**Staphylococcus aureus Uncharacterized protein (SAOUHSC_00370) [Q2G0Z1]**

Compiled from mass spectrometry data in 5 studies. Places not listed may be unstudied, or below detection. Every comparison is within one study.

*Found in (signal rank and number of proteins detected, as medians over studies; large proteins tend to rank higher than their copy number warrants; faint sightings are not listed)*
- cultured cells [#780 of 1500 (3 studies, 740 to 1000)]

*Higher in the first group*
- A549 cell infection environment vs TSB medium — ciprofloxacin-resistant Staphylococcus aureus (strain NCTC 8325 background) — 2.2× (n=3)

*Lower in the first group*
- monensin-resistant mutant 2 vs susceptible parent strain — Staphylococcus aureus USA300 JE2 strains grown in Mueller-Hinton broth — 1.7× (n=2)
- monensin-resistant mutant 4 vs susceptible parent strain — Staphylococcus aureus USA300 JE2 strains grown in Mueller-Hinton broth — 1.7× (n=2)